# PE O-22:1_20:4

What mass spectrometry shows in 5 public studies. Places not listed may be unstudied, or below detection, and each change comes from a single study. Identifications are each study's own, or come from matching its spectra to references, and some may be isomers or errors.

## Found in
* 17CM98 cells (Canis lupus familiaris); 1 study
* Abram cells (Canis lupus familiaris); 1 study
* Angus cells (Canis lupus familiaris); 1 study
* Bliley cells (Canis lupus familiaris); 1 study
* C2 cells (Canis lupus familiaris); 1 study
* CML10C2 cells (Canis lupus familiaris); 1 study
* CML6M cells (Canis lupus familiaris); 1 study
* CMT12 cells (Canis lupus familiaris); 1 study
* CMT27 cells (Canis lupus familiaris); 1 study
* CTAC cells (Canis lupus familiaris); 1 study
* Cindy-HSA cells (Canis lupus familiaris); 1 study
* D17 cells (Canis lupus familiaris); 1 study
* DH82 cells (Canis lupus familiaris); 1 study
* Den-HSA cells (Canis lupus familiaris); 1 study
* HMPOS cells (Canis lupus familiaris); 1 study
* Jones cells (Canis lupus familiaris); 1 study
* Nike cells (Canis lupus familiaris); 1 study
* OS24 cells (Canis lupus familiaris); 1 study
* OSA8 cells (Canis lupus familiaris); 1 study
* PARKS cells (Canis lupus familiaris); 1 study
* SB cells (Canis lupus familiaris); 1 study
* STSA-1 cells (Canis lupus familiaris); 1 study
* Tyler1 cells (Canis lupus familiaris); 1 study
* Tyler2 cells (Canis lupus familiaris); 1 study
* Yamane cells (Canis lupus familiaris); 1 study
* HEK293 cells (Homo sapiens); 1 study
* A549 cells (Homo sapiens); 1 study
* A549 cells (Homo sapiens with Rickettsia parkeri); 1 study
* MIA PaCa-2 cells (Homo sapiens); 1 study
* adrenal gland (Mus musculus); 1 study
* brown adipose tissue (Mus musculus); 1 study
* small intestine (Mus musculus); 1 study
* liver (Mus musculus); 1 study
* blood plasma (Mus musculus); 1 study

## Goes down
* gemcitabine-resistant vs control [human MiaPaCa2 pancreatic cancer cells]: 1.5x (n=3)